## Mus musculus Tubby-related protein 3 (Tulp3)

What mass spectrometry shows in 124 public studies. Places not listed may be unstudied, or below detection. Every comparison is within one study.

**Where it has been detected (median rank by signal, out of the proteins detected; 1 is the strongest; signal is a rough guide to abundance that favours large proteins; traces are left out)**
- Hepa 1-6 cells — #1000 of 7800 (1 study)
- cortical astrocytes — #1500 of 6500 (1 study)
- MII oocytes — #1500 of 5200 (3 studies, 1400 to 1900)
- late 1-cell embryo — #1600 of 5200 (2 studies, 1400 to 1800)
- oocytes — #1400 of 3600 (2 studies, 1300 to 1400)
- podocytes — #2100 of 7400 (1 study)
- 1-cell embryo — #1200 of 2500 (1 study)
- calvarial osteoblasts — #1700 of 4800 (1 study)
- B16 cells — #1900 of 5600 (1 study)
- late 2-cell embryo — #1900 of 5200 (2 studies, 1700 to 2100)
- cancer-associated fibroblasts — #2000 of 5500 (1 study)
- T cells — #2400 of 7400 (1 study)
- cortical thymic epithelial cells — #1500 of 2900 (1 study)
- full-grown oocytes — #1600 of 3200 (2 studies, 1400 to 1900)
- Pfa1 embryonic fibroblasts — #1500 of 2800 (1 study)
- Pfa1 cells — #1900 of 4100 (1 study)
- MH22a cells — #2400 of 6300 (1 study)
- B16-F10 cells — #2700 of 7400 (1 study)
- NIH-3T3 cells — #2300 of 5700 (5 studies, 1900 to 3200)
- lymph node fibroblastic reticular cells — #1600 of 2800 (1 study)
- thoracic aorta — #2800 of 7900 (1 study)
- 2-cell embryo — #1500 of 2200 (1 study)
- pericytes — #2400 of 5000 (1 study)
- bEnd.3 cells — #2500 of 5300 (2 studies, 2200 to 2800)
- N9 microglia — #2800 of 6300 (1 study)
- embryonic fibroblasts — #3100 of 6800 (14 studies, middle half 2600 to 3800)
- NSC-34 cells — #3000 of 6300 (1 study)
- fibroblasts — #3400 of 7900 (1 study)
- anterior presomitic mesoderm — #3300 of 7500 (1 study)
- posterior presomitic mesoderm — #3400 of 7400 (1 study)
- ovary — #3600 of 7900 (1 study)
- spinal cord — #3400 of 6900 (1 study)
- spinal cord stem cell cultures — #3600 of 7700 (1 study)
- mini-oocytes — #3200 of 6000 (1 study)
- cerebral cortex — #3500 of 6900 (2 studies, 3100 to 3800)
- somites — #3600 of 7500 (1 study)
- tenocytes — #3300 of 6200 (1 study)
- diaphragm — #3300 of 6100 (1 study)
- skin fibroblasts — #3100 of 5400 (1 study)
- embryonic stem cells — #3200 of 5700 (13 studies, middle half 3000 to 3700)
- kidney — #3600 of 7100 (8 studies, middle half 3300 to 4400)
- lung fibroblasts — #3600 of 7100 (1 study)
- LLC cells — #3200 of 5500 (1 study)
- Th17 cells — #3400 of 6000 (1 study)
- hippocampus — #3700 of 7300 (5 studies, 3400 to 5100)
- lung adenocarcinoma cells — #3300 of 5500 (1 study)
- cortex — #3700 of 6700 (1 study)
- pluripotent stem cells — #3800 of 7000 (1 study)
- gastruloids — #3200 of 5000 (1 study)
- striatum — #4000 of 7800 (1 study)
- CGR8 cells — #3600 of 6000 (1 study)
- lung tumor — #3500 of 5500 (1 study)
- retina — #4000 of 7300 (1 study)
- thymus — #4200 of 7900 (2 studies, 4000 to 4500)
- MEF cells — #3400 of 5100 (1 study)
- E0771 cells — #3700 of 6000 (1 study)
- glomeruli — #4800 of 9700 (1 study)
- lung — #4000 of 6600 (9 studies, middle half 3600 to 5100)
- kidney tubules — #3800 of 6100 (2 studies, 3100 to 4500)
- ML-1 cells — #4100 of 7000 (1 study)
- C2C12 cells — #4300 of 7200 (1 study)
- spinal cord neural stem cells — #3700 of 5400 (1 study)
- glomerulus — #4100 of 6300 (3 studies, 2900 to 4100)
- forebrain — #4600 of 7600 (1 study)
- BV-2 cells — #4500 of 7100 (2 studies, 4300 to 4800)
- hepatoma cells — #5100 of 8600 (1 study)
- embryo head — #4700 of 7400 (1 study)
- liver — #5700 of 11000 (1 study)
- brain — #5400 of 9400 (3 studies, 5300 to 5800)
- sciatic nerve — #4700 of 7100 (2 studies, 4500 to 4900)
- testis — #5800 of 9600 (2 studies, 5600 to 5900)
- kidney glomerulus — #6000 of 8800 (1 study)

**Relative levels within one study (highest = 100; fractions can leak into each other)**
- late 1-cell embryo 100, MII oocytes 93, late 2-cell embryo 81, 4-cell embryo 64, down to blastocyst 32
- kidney 100, brain 58, liver 36

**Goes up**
- TLR9 ligand added vs none, in wild-type B cells stimulated with anti-IgM and anti-CD40 [splenic CD23+ B cells from mice, purified and stimulated in vitro]: 1.4× (n=4)
- TLR9 ligand added vs none, in Rock1 knockout B cells stimulated with anti-IgM and anti-CD40 [splenic CD23+ B cells from mice, purified and stimulated in vitro]: 1.4× (n=4)
- anti-CD40 + IL-4 (40 h) vs naive [B cells purified from lymph nodes of adult C57BL/6 mice]: quantified only in CD40 + IL-4 (n=3)
- IL-4 vs untreated [cultured primary mouse mast cells]: 3.2× (n=4)
- IgE and IL-4 vs untreated [cultured primary mouse mast cells]: 3.1× (n=4)
- IL-4 and IL-33 vs untreated [cultured primary mouse mast cells]: 2.7× (n=4)
- IgE, IL-4 and IL-33 vs untreated [cultured primary mouse mast cells]: 2.3× (n=4)
- postnatal day 10 vs day 5 [oocytes isolated from mouse ovaries]: 2× (n=6)
- postnatal day 15 vs day 10 [oocytes isolated from mouse ovaries]: 1.5× (n=6)
- cold (5 °C) vs thermoneutral (30 °C), 3 weeks [subcutaneous white adipose tissue of male C57BL/6J mice]: 2.2× (n=5)

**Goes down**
- 8-cell embryo vs 4-cell embryo [mouse oocytes and preimplantation embryos]: 1.5× (n=3)
- trametinib plus nintedanib (3 days) vs untreated [secreted proteins in concentrated culture supernatant of mouse 9091 pancreatic cancer cells]: 1.8× (n=3)
- CD3/CD28 stimulation for 48 h vs not stimulated, Foxk1 knockout [CD8+ T cells from wild-type mice]: 1.7× (n=4)
- CYLD-deficient vs wild-type, day 4 of reprogramming [mouse embryonic fibroblasts and early iPSC colonies during reprogramming with Yamanaka factors]: 1.6× (n=3)
- Lonp1 siRNA knockdown (48 h) vs non-targeting siRNA [immortalized mouse embryonic fibroblasts]: quantified only in control (n=3)
- 4F mini-oocytes (day 21) vs in vivo fully grown oocytes [oocyte-like cells (mini-oocytes) induced in culture from mouse embryonic stem cells vs fully grown oocytes collected from ovaries of mice]: 2.6× (n=3)
- 8F mini-oocytes (day 21) vs in vivo fully grown oocytes [oocyte-like cells (mini-oocytes) induced in culture from mouse embryonic stem cells vs fully grown oocytes collected from ovaries of mice]: 4.5× (n=3)

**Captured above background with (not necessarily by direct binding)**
- astrocyte TurboID pull-down vs tdTomato control pull-down, both PBS-injected [streptavidin pull-downs of biotinylated proteins from cortex of adult mice with astrocyte-specific AAV expression]: quantified only in TurboID PBS (n=3)

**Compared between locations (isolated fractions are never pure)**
- cTECs vs mTECs [Mus musculus]: 1.4× higher (n=3)
- kidney vs brain [Mus musculus]: 1.7× higher (n=2)
- liver vs brain [Mus musculus]: 1.6× lower (n=2)

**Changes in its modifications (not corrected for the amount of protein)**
- S167 phosphorylation (O88413): BCNU and auranofin (2 h) vs untreated, both stimulated with insulin [3T3-L1 adipocytes differentiated in culture from fibroblasts]: 2.7× higher (n=4)
- S167 phosphorylation (O88413): insulin (100 nM, 10 min) vs no insulin, in control cells [mouse 3T3-L1 adipocytes differentiated in culture]: quantified only in control insulin (n=6)
- S167 phosphorylation (O88413): chronic insulin vs untreated, both insulin-stimulated [mouse 3T3-L1 adipocytes differentiated in culture]: 4.4× lower (n=4)
- S167 phosphorylation (O88413): 1-NM-PP1 vs DMSO pretreatment, both with 4OHT induction [Erk1-knockout, Erk2-null mouse embryonic stem cells expressing analogue-sensitive Erk2 Q103A and inducible cRAF-ErT2]: 3× lower (n=3)
- S65 phosphorylation (O88413): 32 °C vs 37 °C, both in 350 mOsm/l medium [quiescent primary lung fibroblasts from mice, grown to confluence in culture]: 1.4× lower (n=2)
- T69 phosphorylation (O88413): 32 °C vs 37 °C, both in 350 mOsm/l medium [quiescent primary lung fibroblasts from mice, grown to confluence in culture]: 1.5× lower (n=2)